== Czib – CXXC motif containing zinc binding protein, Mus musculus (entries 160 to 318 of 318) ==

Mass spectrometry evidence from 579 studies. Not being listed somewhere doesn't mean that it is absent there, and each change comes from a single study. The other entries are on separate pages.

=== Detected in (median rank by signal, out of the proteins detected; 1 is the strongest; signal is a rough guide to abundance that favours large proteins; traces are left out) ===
prefrontal cortex	rank 2400 of 6200 (3 studies, 2000 to 3200)
spleen B cells	rank 2400 of 5900 (2 studies, 2000 to 2700)
cerebellum	rank 2100 of 4500 (10 studies, middle half 1600 to 2700)
lung fibroblasts	rank 2600 of 7100 (1 study)
striatum	rank 2400 of 6100 (6 studies, 1500 to 3800)
submandibular gland	rank 1900 of 3900 (1 study)
primary myoblasts	rank 2400 of 6000 (1 study)
hippocampal neurons	rank 2700 of 7300 (2 studies, 1800 to 3500)
MEF cells	rank 2200 of 5100 (1 study)
CLU177 cells	rank 2000 of 4100 (1 study)
podocytes	rank 2300 of 5500 (2 studies, 2100 to 2600)
muscle stem cells	rank 2400 of 5900 (2 studies, 1700 to 3100)
neocortex	rank 2300 of 5100 (1 study)
pancreatic cancer cells	rank 2700 of 7100 (1 study)
brain endothelial cells	rank 2400 of 5500 (3 studies, 2200 to 2700)
mini-oocytes	rank 2500 of 6000 (1 study)
spermatocytes	rank 2700 of 7000 (1 study)
nucleus accumbens	rank 2400 of 5400 (1 study)
C2C12 myotubes	rank 2000 of 3800 (3 studies, 1000 to 4500)
aorta	rank 2000 of 4000 (2 studies, 2000 to 2100)
AML cells	rank 2400 of 5600 (1 study)
activated splenocytes	rank 2300 of 5000 (1 study)
NIH-3T3 cells	rank 2400 of 5300 (6 studies, 2000 to 3900)
muscle-tendon junction	rank 1900 of 3400 (1 study)
CD4+ T cells	rank 2700 of 6600 (8 studies, middle half 2200 to 3600)
back skin	rank 2000 of 3600 (1 study)
alveolar type 2 cells	rank 2000 of 3700 (1 study)
hypothalamus	rank 2700 of 6300 (5 studies, 1100 to 4000)
Hoxb8-FL cells	rank 1700 of 2600 (1 study)
bone marrow-derived macrophages	rank 2700 of 6300 (6 studies, 2100 to 3600)
naive CD8+ T cells	rank 2300 of 4700 (2 studies, 1600 to 3100)
skin fibroblasts	rank 2500 of 5400 (1 study)
B16 cells	rank 2600 of 5600 (1 study)
kidney tubules	rank 2700 of 6100 (2 studies, 2400 to 3000)
mesangial cells	rank 2100 of 3500 (1 study)
colon epithelial cells	rank 2900 of 6800 (3 studies, 2700 to 3100)
cecum	rank 2300 of 4200 (1 study)
neural stem cells	rank 2200 of 4000 (3 studies, 1500 to 2700)
reprogrammed hepatocytes	rank 2200 of 3800 (1 study)
skin	rank 1800 of 2700 (3 studies, 1300 to 1800)
B16-F10 cells	rank 3100 of 7400 (1 study)
calvaria	rank 2400 of 4600 (1 study)
frontal cortex	rank 2600 of 5400 (2 studies, 1500 to 3700)
preMegE bone marrow progenitors	rank 2300 of 4200 (1 study)
preosteoclasts	rank 2700 of 5600 (1 study)
colon (Mus musculus with Citrobacter rodentium)	rank 2500 of 4700 (1 study)
nucleus pulposus	rank 2400 of 4300 (1 study)
cytotoxic T cells	rank 2900 of 6600 (5 studies, 2000 to 3400)
primary neurons	rank 3500 of 9200 (1 study)
hepatocytes	rank 2800 of 5800 (4 studies, 350 to 4000)
activated CD4+ T cells	rank 2500 of 4600 (2 studies, 1900 to 3100)
NSC-34 cells	rank 2900 of 6300 (1 study)
bone marrow-derived dendritic cells	rank 2100 of 3200 (1 study)
cortico-hippocampal neurons	rank 2300 of 3800 (1 study)
corpus callosum	rank 2700 of 5100 (2 studies, 1900 to 3500)
hippocampal CA pyramidal cell layer	rank 2300 of 3800 (1 study)
Th17 cells	rank 2600 of 4600 (2 studies, 2000 to 3100)
lung adenocarcinoma cells	rank 2900 of 5500 (1 study)
IMG microglial cells	rank 3400 of 7700 (2 studies, 3200 to 3600)
cardiac outflow tract	rank 3100 of 6200 (1 study)
T-cell blasts	rank 2500 of 4100 (1 study)
forepaw	rank 2300 of 3500 (1 study)
head	rank 3000 of 5800 (1 study)
macrophages	rank 2900 of 5500 (2 studies, 2500 to 3400)
intestinal crypts	rank 2500 of 4100 (1 study)
forebrain excitatory neurons	rank 2700 of 4700 (1 study)
CGR8 cells	rank 3100 of 6000 (1 study)
E0771 cells	rank 3100 of 6000 (1 study)
liver endothelial cells	rank 2600 of 4100 (1 study)
bone marrow pro/pre-B cells	rank 2600 of 4200 (1 study)
lymph node T cells	rank 3400 of 7000 (1 study)
retinal progenitor cells	rank 2800 of 4700 (1 study)
olfactory bulb	rank 2800 of 4800 (2 studies, 1900 to 3800)
peritoneal exudate cells	rank 2800 of 4700 (1 study)
ML-1 cells	rank 3500 of 7000 (1 study)
NCU10K cells	rank 2500 of 3600 (1 study)
natural killer cells	rank 2800 of 4600 (1 study)
gastruloids	rank 3000 of 5000 (1 study)
peritoneal mast cells	rank 2900 of 4700 (1 study)
intestinal organoids	rank 3100 of 5300 (2 studies)
MIN6 cells	rank 3900 of 8300 (1 study)
preCFU-E bone marrow progenitors	rank 2900 of 4400 (1 study)
small cell lung cancer cells	rank 3300 of 5700 (1 study)
MutuDC cells	rank 3500 of 6400 (1 study)
distal colon	rank 3400 of 6000 (1 study)
Hoxb8 progenitor cells	rank 3100 of 4800 (1 study)
Hoxb8-derived macrophages	rank 3000 of 4300 (1 study)
cortical GFP-negative cells	rank 3100 of 4700 (1 study)
immortalized macrophages	rank 3200 of 4900 (1 study)
proximal colon	rank 3600 of 5900 (1 study)
mIMCD3 cells	rank 3500 of 5500 (1 study)
small intestine epithelium	rank 3300 of 4900 (1 study)
cortical neurons (Mus musculus with West Nile virus)	rank 3300 of 4800 (1 study)
pancreatic cancer organoids	rank 3400 of 5100 (1 study)
LM3 cells	rank 3700 of 5800 (1 study)
ileum	rank 3800 of 6100 (1 study)
Ba/F3 cells	rank 3700 of 5700 (1 study)
hepatoma cells	rank 4700 of 8600 (1 study)
intestinal epithelial cells	rank 4400 of 7300 (1 study)
γδT17 cells	rank 4100 of 6100 (1 study)

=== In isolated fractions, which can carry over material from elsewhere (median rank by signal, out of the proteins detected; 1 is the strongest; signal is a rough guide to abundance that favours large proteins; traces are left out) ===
brain microvessels, microvascular fragments	rank 490 of 9100 (1 study)
liver, nuclear extract	rank 950 of 6500 (1 study)
kidney, nuclear extract	rank 1000 of 7200 (1 study)
lung, nuclear extract	rank 1100 of 7400 (1 study)
bone marrow, cytoplasm	rank 1300 of 7300 (1 study)
gastrocnemius muscle, soluble fraction	rank 1200 of 4300 (1 study)
hippocampus, cytosol	rank 1600 of 7800 (1 study)
mesothelial cells, cytosol	rank 1300 of 4200 (1 study)
cerebral cortex, cytosol	rank 1800 of 8200 (1 study)
embryonic stem cells, chromatin	rank 2000 of 7900 (1 study)
liver, cytoplasm	rank 1800 of 6600 (1 study)
C2C12 cells, cytoplasm	rank 1900 of 6900 (1 study)
gonadal white adipocytes, culture medium	rank 2000 of 6900 (1 study)
cerebral cortex, synaptoneurosomes	rank 2600 of 8600 (1 study)

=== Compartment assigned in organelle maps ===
cytosol	E14TG2a cells

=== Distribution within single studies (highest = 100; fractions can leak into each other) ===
germinal vesicle oocytes 100, 4-cell embryo 98, metaphase II oocytes 87, 2-cell embryo 86, down to blastocyst 29
thymus 100, spleen 85, lung 44
late 2-cell embryo 100, 4-cell embryo 98, 8-cell embryo 95, late 1-cell embryo 87, down to blastocyst 43
skeletal muscle 100, liver 79, subcutaneous white adipose tissue 67, heart 59, down to bone marrow 24
fractions of neural stem cells: cytosol 100, whole 50, nucleus 6

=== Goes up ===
96 h vs 0 h [mouse embryonic stem cell-derived gastruloids]: 1.8x (n=3)
120 h vs 0 h [mouse embryonic stem cell-derived gastruloids]: 1.6x (n=3)
ethanol vs untreated, in wild-type cells [mouse kidney medullary (KM) cells]: quantified only in WT EtOH (n=3)
ethanol vs untreated, in Bbs4 knockout cells [mouse kidney medullary (KM) cells]: quantified only in Bbs4 KO EtOH (n=3)
IL-4 and IL-33 vs untreated [cultured primary mouse mast cells]: 1.5x (n=4)
low arginine vs normal arginine medium, both with GCN2iB [mouse MBEC4 brain microvascular endothelial cells]: 1.5x (n=3)
rod-specific Vhl knockout vs control [photoreceptor segments of retinas from 2.5-month-old mice]: 8.3x (n=6)
Tmem232 knockout vs wild type [sperm from the cauda epididymis of 8-week-old male mice]: 1.9x (n=3)

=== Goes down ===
blastocyst vs full-grown oocyte [blastocysts from C57BL/6J female x PWK/PhJ male mice, cultured in vitro from 8-cell embryos vs full-grown oocytes of C57BL/6J female mice]: 2.2x (n=2)
Ant2 knockout vs wild type [CD8 T cells from spleen of mice]: quantified only in Wild type (n=5)
wild-type C. rodentium-attached cells (6 dpi) vs uninfected [EpCAM+ colonic epithelial cells sorted from distal colon of C57BL/6 mice]: 2.3x (n=3)
CRM12 C. rodentium-attached cells (6 dpi) vs uninfected [EpCAM+ colonic epithelial cells sorted from distal colon of C57BL/6 mice]: 2x (n=3)
C. rodentium-attached vs non-attached cells, wild-type infection at 6 dpi [EpCAM+ colonic epithelial cells sorted from distal colon of C57BL/6 mice]: 1.6x (n=3)
C. rodentium-attached vs non-attached cells, CRM12 infection at 6 dpi [EpCAM+ colonic epithelial cells sorted from distal colon of C57BL/6 mice]: 1.5x (n=3)
ZNG1 mutant vs wild type, both with Beng50 [cultured mouse cells with mutant ZNG1 vs cultured mouse cells with wild-type ZNG1]: 1.7x (n=4)
CYLD-deficient vs wild-type, day 3 of reprogramming [mouse embryonic fibroblasts and early iPSC colonies during reprogramming with Yamanaka factors]: 3.9x (n=3)
CYLD-deficient vs wild-type, day 4 of reprogramming [mouse embryonic fibroblasts and early iPSC colonies during reprogramming with Yamanaka factors]: 3.5x (n=3)
4 weeks high-fat diet then 4 weeks chow vs 8 weeks regular chow [epididymal visceral white adipose tissue of mice]: 3.8x (n=5)
COX10 knockout vs wild type [gastrocnemius muscle of adult male mice]: 1.5x (n=3)
osmotic stress (sucrose 450 mosm/L, 24 h) vs control medium, both mock transfected [mouse embryonic fibroblast (MEF) cells]: 2.1x (n=5)
osmotic stress (sucrose 450 mosm/L, 24 h) vs control medium, both Bpgm knockdown [mouse embryonic fibroblast (MEF) cells]: 1.7x (n=5)
4F mini-oocytes (day 21) vs in vivo fully grown oocytes [oocyte-like cells (mini-oocytes) induced in culture from mouse embryonic stem cells vs fully grown oocytes collected from ovaries of mice]: 6.3x (n=3)
8F mini-oocytes (day 21) vs in vivo fully grown oocytes [oocyte-like cells (mini-oocytes) induced in culture from mouse embryonic stem cells vs fully grown oocytes collected from ovaries of mice]: 4.2x (n=3)
24 h 2D culture of primary hepatocytes vs whole liver [primary hepatocytes isolated from liver of adult male C57BL/6NTac mice and 2D-cultured vs liver of adult male C57BL/6NTac mice]: 2.6x (n=8)
hormone pellet (8 weeks) vs untreated [prostate tissue of mice]: 2.2x (n=7)
human aromatase overexpression (AROM+) vs wild type [testis of 11-month-old male mice]: 1.9x (n=3)
Mov10l1 conditional knockout vs littermate control [testes of adult mice]: 1.9x (n=5)

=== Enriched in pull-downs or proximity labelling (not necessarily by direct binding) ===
HA-IKZF1 wild-type pull-down vs control cells pull-down [anti-HA pull-downs from mouse B3 pre-B cells]: quantified only in IKZF1 wild type (n=3)
p3xFlag-HMGB1 pull-down vs non-tagged HMGB1 control, both LPS-treated [anti-FLAG pull-downs from culture supernatant of mouse SIM-A9 microglial cells with doxycycline-induced HMGB1 expression]: 3.2x (n=3)

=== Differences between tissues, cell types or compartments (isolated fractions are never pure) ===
brain capillary fraction vs whole brain lysate [Mus musculus]: 3.2x lower (n=4)
dorsal spinal cord vs dorsal root ganglia [Mus musculus]: 1.7x higher (n=6)
left atrium vs left ventricle [heart tissue of mice]: 1.6x lower (n=3)
liver vs brain [Mus musculus]: 1.3x higher (n=2)
lung vs liver, ZT7 [Mus musculus nuclear extract]: 1.6x higher (n=3)
mesangial cells vs endothelial cells [Mus musculus]: 1.6x lower (n=5)
nucleus vs whole cell input [mouse neural stem cells]: 7.2x lower (n=4)
nucleus vs cytosol [mouse neural stem cells]: 14x lower (n=4)
outer nuclear layer vs photoreceptor segments, in control mice [Mus musculus]: 5.1x higher (n=6)
right atrium vs right ventricle [heart tissue of mice]: 1.6x lower (n=3)